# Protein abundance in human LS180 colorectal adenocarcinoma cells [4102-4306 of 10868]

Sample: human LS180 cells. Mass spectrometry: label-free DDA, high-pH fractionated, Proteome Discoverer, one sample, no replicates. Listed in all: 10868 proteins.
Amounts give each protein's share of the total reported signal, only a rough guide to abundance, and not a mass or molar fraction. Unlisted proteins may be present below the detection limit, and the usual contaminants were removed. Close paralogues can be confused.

Gene,Accession,Name,Share (ppm)
KIF23,Q02241,Kinesin-like protein KIF23,25
MGAT1,P26572,"Alpha-1,3-mannosyl-glycoprotein 2-beta-N-acetylglucosaminyltransferase",25
L1RE1,Q9UN81,LINE-1 retrotransposable element ORF1 protein,25
C4A,P0C0L4,Complement C4-A,25
NOP10,Q9NPE3,H/ACA ribonucleoprotein complex subunit 3,25
HAX1,O00165,HCLS1-associated protein X-1,25
MCF2L,O15068,Guanine nucleotide exchange factor DBS,25
PTCD1,O75127,"Pentatricopeptide repeat-containing protein 1, mitochondrial",25
NRBP1,Q9UHY1,Nuclear receptor-binding protein,25
MTCL2,O94964,Microtubule cross-linking factor 2,25
ZNF574,Q6ZN55,Zinc finger protein 574,25
UFM1,P61960,Ubiquitin-fold modifier 1,25
CCDC186,Q7Z3E2,Coiled-coil domain-containing protein 186,25
CACUL1,Q86Y37,CDK2-associated and cullin domain-containing protein 1,25
COIL,P38432,Coilin,25
LAMTOR5,O43504,Ragulator complex protein LAMTOR5,25
C2orf49,Q9BVC5,Ashwin,25
MADD,Q8WXG6,MAP kinase-activating death domain protein,25
TRIM24,O15164,Transcription intermediary factor 1-alpha,25
TRIM65,Q6PJ69,E3 ubiquitin-protein ligase TRIM65,25
SETDB2,Q96T68,Histone-lysine N-methyltransferase SETDB2,25
STK10,O94804,Serine/threonine-protein kinase 10,25
PGGT1B,P53609,Geranylgeranyl transferase type-1 subunit beta,25
SYTL4,Q96C24,Synaptotagmin-like protein 4,25
SLC9A1,P19634,Sodium/hydrogen exchanger 1,25
KDM3A,Q9Y4C1,Lysine-specific demethylase 3A,25
FBXO38,Q6PIJ6,F-box only protein 38,25
NCBP2,P52298,Nuclear cap-binding protein subunit 2,25
IKBKB,O14920,Inhibitor of nuclear factor kappa-B kinase subunit beta,25
EPB41L4B,Q9H329,Band 4.1-like protein 4B,25
TBC1D17,Q9HA65,TBC1 domain family member 17,25
HYPK,Q9NX55,Huntingtin-interacting protein K,25
ICA1,Q05084,Islet cell autoantigen 1,25
ANKRD12,Q6UB98,Ankyrin repeat domain-containing protein 12,25
ZMYM1,Q5SVZ6,Zinc finger MYM-type protein 1,25
DSN1,Q9H410,Kinetochore-associated protein DSN1 homolog,25
MAP7D3,Q8IWC1,MAP7 domain-containing protein 3,25
GPR89B,P0CG08,Golgi pH regulator B,25
ZDHHC7,Q9NXF8,Palmitoyltransferase ZDHHC7,25
SMC5,Q8IY18,Structural maintenance of chromosomes protein 5,25
TUBGCP4,Q9UGJ1,Gamma-tubulin complex component 4,25
SUMO3,P55854,Small ubiquitin-related modifier 3,25
ENPEP,Q07075,Glutamyl aminopeptidase,25
C8orf33,Q9H7E9,UPF0488 protein C8orf33,25
LGALSL,Q3ZCW2,Galectin-related protein,25
CDK4,P11802,Cyclin-dependent kinase 4,25
PDCD2L,Q9BRP1,Programmed cell death protein 2-like,25
SNF8,Q96H20,Vacuolar-sorting protein SNF8,25
NEK7,Q8TDX7,Serine/threonine-protein kinase Nek7,25
VPS13D,Q5THJ4,Intermembrane lipid transfer protein VPS13D,24
PTPRE,P23469,Receptor-type tyrosine-protein phosphatase epsilon,24
SEC62,Q99442,Translocation protein SEC62,24
RNF114,Q9Y508,E3 ubiquitin-protein ligase RNF114,24
ARPP19,P56211,cAMP-regulated phosphoprotein 19,24
RINT1,Q6NUQ1,RAD50-interacting protein 1,24
DPY30,Q9C005,Protein dpy-30 homolog,24
AURKB,Q96GD4,Aurora kinase B,24
PRPF38A,Q8NAV1,Pre-mRNA-splicing factor 38A,24
SMYD5,Q6GMV2,Protein-lysine N-trimethyltransferase SMYD5,24
SLC30A9,Q6PML9,"Proton-coupled zinc antiporter SLC30A9, mitochondrial",24
REEP6,Q96HR9,Receptor expression-enhancing protein 6,24
MFF,Q9GZY8,Mitochondrial fission factor,24
EMC7,Q9NPA0,Endoplasmic reticulum membrane protein complex subunit 7,24
ARRB2,P32121,Beta-arrestin-2,24
MRPS14,O60783,Small ribosomal subunit protein uS14m,24
NAXD,Q8IW45,ATP-dependent (S)-NAD(P)H-hydrate dehydratase,24
SDE2,Q6IQ49,Splicing regulator SDE2,24
HOOK3,Q86VS8,Protein Hook homolog 3,24
NUSAP1,Q9BXS6,Nucleolar and spindle-associated protein 1,24
SMIM12,Q96EX1,Small integral membrane protein 12,24
PHIP,Q8WWQ0,PH-interacting protein,24
C17orf75,Q9HAS0,Protein Njmu-R1,24
EHBP1,Q8NDI1,EH domain-binding protein 1,24
MGST3,O14880,"Glutathione S-transferase 3, mitochondrial",24
HSPG2,P98160,Basement membrane-specific heparan sulfate proteoglycan core protein,24
FSAF1,Q8NDD1,40S small subunit processome assembly factor 1,24
NAGA,P17050,Alpha-N-acetylgalactosaminidase,24
TRIM21,P19474,E3 ubiquitin-protein ligase TRIM21,24
NUDT2,P50583,Bis(5'-nucleosyl)-tetraphosphatase [asymmetrical],24
GLE1,Q53GS7,mRNA export factor GLE1,24
ARNT,P27540,Aryl hydrocarbon receptor nuclear translocator,24
FHIP2A,Q5W0V3,FHF complex subunit HOOK interacting protein 2A,24
CD276,Q5ZPR3,CD276 antigen,24
GPALPP1,Q8IXQ4,GPALPP motifs-containing protein 1,24
POP7,O75817,Ribonuclease P protein subunit p20,24
MRPS11,P82912,Small ribosomal subunit protein uS11m,24
CC2D1B,Q5T0F9,Coiled-coil and C2 domain-containing protein 1B,24
NFIA,Q12857,Nuclear factor 1 A-type,24
FASTKD5,Q7L8L6,"FAST kinase domain-containing protein 5, mitochondrial",24
MGAT2,Q10469,"Alpha-1,6-mannosyl-glycoprotein 2-beta-N-acetylglucosaminyltransferase",24
CABIN1,Q9Y6J0,Calcineurin-binding protein cabin-1,24
XPC,Q01831,DNA repair protein complementing XP-C cells,24
SH3BGRL3,Q9H299,SH3 domain-binding glutamic acid-rich-like protein 3,24
INTS14,Q96SY0,Integrator complex subunit 14,24
GGT1,P19440,Glutathione hydrolase 1 proenzyme,24
COL6A3,P12111,Collagen alpha-3(VI) chain,24
URI1,O94763,Unconventional prefoldin RPB5 interactor 1,24
GID8,Q9NWU2,Glucose-induced degradation protein 8 homolog,24
PDK1,Q15118,"[Pyruvate dehydrogenase (acetyl-transferring)] kinase isozyme 1, mitochondrial",24
MAN1A2,O60476,"Mannosyl-oligosaccharide 1,2-alpha-mannosidase IB",24
YTHDF1,Q9BYJ9,YTH domain-containing family protein 1,24
ARGLU1,Q9NWB6,Arginine and glutamate-rich protein 1,24
PIK3R1,P27986,Phosphatidylinositol 3-kinase regulatory subunit alpha,24
BECN1,Q14457,Beclin-1,24
ORC4,O43929,Origin recognition complex subunit 4,24
TUBAL3,A6NHL2,Tubulin alpha chain-like 3,24
PLSCR3,Q9NRY6,Phospholipid scramblase 3,24
MPP1,Q00013,55 kDa erythrocyte membrane protein,24
MRM1,Q6IN84,"rRNA methyltransferase 1, mitochondrial",24
UBL5,Q9BZL1,Ubiquitin-like protein 5,24
CAMK1,Q14012,Calcium/calmodulin-dependent protein kinase type 1,24
VAMP3,Q15836,Vesicle-associated membrane protein 3,24
USH1C,Q9Y6N9,Harmonin,24
TTC5,Q8N0Z6,Tetratricopeptide repeat protein 5,24
TAF7,Q15545,Transcription initiation factor TFIID subunit 7,24
PHLDB3,Q6NSJ2,Pleckstrin homology-like domain family B member 3,24
STIM2,Q9P246,Stromal interaction molecule 2,24
PXDN,Q92626,Peroxidasin homolog,24
SYF2,O95926,Pre-mRNA-splicing factor SYF2,24
ORC5,O43913,Origin recognition complex subunit 5,24
MICOS13,Q5XKP0,MICOS complex subunit MIC13,24
CCDC134,Q9H6E4,Coiled-coil domain-containing protein 134,24
WDR89,Q96FK6,WD repeat-containing protein 89,24
GPAA1,O43292,GPI-anchor transamidase component GPAA1,24
SMG9,Q9H0W8,Nonsense-mediated mRNA decay factor SMG9,24
SURF1,Q15526,Surfeit locus protein 1,24
RXRB,P28702,Retinoic acid receptor RXR-beta,24
LNPK,Q9C0E8,Endoplasmic reticulum junction formation protein lunapark,24
BUB1B,O60566,Mitotic checkpoint serine/threonine-protein kinase BUB1 beta,24
ALG6,Q9Y672,"Dolichyl pyrophosphate Man9GlcNAc2 alpha-1,3-glucosyltransferase",24
HS2ST1,Q7LGA3,Heparan sulfate 2-O-sulfotransferase 1,24
RNF113A,O15541,E3 ubiquitin-protein ligase RNF113A,24
RBM15B,Q8NDT2,Putative RNA-binding protein 15B,24
GOLPH3L,Q9H4A5,Golgi phosphoprotein 3-like,24
NTHL1,P78549,Endonuclease III-like protein 1,24
MAN2B2,Q9Y2E5,Epididymis-specific alpha-mannosidase,24
SBNO1,A3KN83,Protein strawberry notch homolog 1,24
TDP2,O95551,Tyrosyl-DNA phosphodiesterase 2,24
VAMP7,P51809,Vesicle-associated membrane protein 7,24
VWA5A,O00534,von Willebrand factor A domain-containing protein 5A,24
CRTAP,O75718,Cartilage-associated protein,24
TTI1,O43156,TELO2-interacting protein 1 homolog,24
INTS5,Q6P9B9,Integrator complex subunit 5,24
PRC1,O43663,Protein regulator of cytokinesis 1,24
RIPK3,Q9Y572,Receptor-interacting serine/threonine-protein kinase 3,23
EML3,Q32P44,Echinoderm microtubule-associated protein-like 3,23
RPUSD3,Q6P087,Mitochondrial mRNA pseudouridine synthase RPUSD3,23
ANO10,Q9NW15,Anoctamin-10,23
PTRH1,Q86Y79,Peptidyl-tRNA hydrolase,23
NOL3,O60936,Nucleolar protein 3,23
CWC27,Q6UX04,Spliceosome-associated protein CWC27 homolog,23
FDX1,P10109,"Adrenodoxin, mitochondrial",23
MTIF2,P46199,"Translation initiation factor IF-2, mitochondrial",23
STEAP3,Q658P3,Metalloreductase STEAP3,23
RAD54B,Q9Y620,DNA repair and recombination protein RAD54B,23
INTS9,Q9NV88,Integrator complex subunit 9,23
DSC2,Q02487,Desmocollin-2,23
EXPH5,Q8NEV8,Exophilin-5,23
TNIP1,Q15025,TNFAIP3-interacting protein 1,23
NAV1,Q8NEY1,Neuron navigator 1,23
NFRKB,Q6P4R8,Nuclear factor related to kappa-B-binding protein,23
ASAP2,O43150,"Arf-GAP with SH3 domain, ANK repeat and PH domain-containing protein 2",23
RALGAPA2,Q2PPJ7,Ral GTPase-activating protein subunit alpha-2,23
MAGI1,Q96QZ7,"Membrane-associated guanylate kinase, WW and PDZ domain-containing protein 1",23
INO80,Q9ULG1,Chromatin-remodeling ATPase INO80,23
CCDC97,Q96F63,Coiled-coil domain-containing protein 97,23
CBL,P22681,E3 ubiquitin-protein ligase CBL,23
ACP6,Q9NPH0,Lysophosphatidic acid phosphatase type 6,23
MRPS33,Q9Y291,Small ribosomal subunit protein mS33,23
MVB12A,Q96EY5,Multivesicular body subunit 12A,23
MECR,Q9BV79,"Enoyl-[acyl-carrier-protein] reductase, mitochondrial",23
CADM4,Q8NFZ8,Cell adhesion molecule 4,23
NAA20,P61599,N-alpha-acetyltransferase 20,23
CDCA2,Q69YH5,Cell division cycle-associated protein 2,23
RUFY3,Q7L099,Protein RUFY3,23
CCDC9,Q9Y3X0,Coiled-coil domain-containing protein 9,23
WWP2,O00308,NEDD4-like E3 ubiquitin-protein ligase WWP2,23
GPRIN1,Q7Z2K8,G protein-regulated inducer of neurite outgrowth 1,23
KMT2D,O14686,Histone-lysine N-methyltransferase 2D,23
TOMM5,Q8N4H5,Mitochondrial import receptor subunit TOM5 homolog,23
AGR3,Q8TD06,Anterior gradient protein 3,23
GGA3,Q9NZ52,ADP-ribosylation factor-binding protein GGA3,23
WDR91,A4D1P6,WD repeat-containing protein 91,23
VEZF1,Q14119,Vascular endothelial zinc finger 1,23
SERPINB8,P50452,Serpin B8,23
PRR12,Q9ULL5,Proline-rich protein 12,23
TMEM192,Q8IY95,Transmembrane protein 192,23
KIF20A,O95235,Kinesin-like protein KIF20A,23
TIMELESS,Q9UNS1,Protein timeless homolog,23
LIPT1,Q9Y234,"Lipoyl amidotransferase LIPT1, mitochondrial",23
ZNF292,O60281,Zinc finger protein 292,23
PRR14L,Q5THK1,Protein PRR14L,23
TFF3,Q07654,Trefoil factor 3,23
NUDT16L1,Q9BRJ7,Tudor-interacting repair regulator protein,23
NHEJ1,Q9H9Q4,Non-homologous end-joining factor 1,23
COMMD4,Q9H0A8,COMM domain-containing protein 4,23
PIK3CA,P42336,"Phosphatidylinositol 4,5-bisphosphate 3-kinase catalytic subunit alpha isoform",23
ENOSF1,Q7L5Y1,Mitochondrial enolase superfamily member 1,23
BAG1,Q99933,BAG family molecular chaperone regulator 1,23
POP4,O95707,Ribonuclease P protein subunit p29,23
FUT8,Q9BYC5,"Alpha-(1,6)-fucosyltransferase",23
PRMT7,Q9NVM4,Protein arginine N-methyltransferase 7,23
RSRC1,Q96IZ7,Serine/Arginine-related protein 53,23
CDKAL1,Q5VV42,Threonylcarbamoyladenosine tRNA methylthiotransferase,23
MSLN,Q13421,Mesothelin,23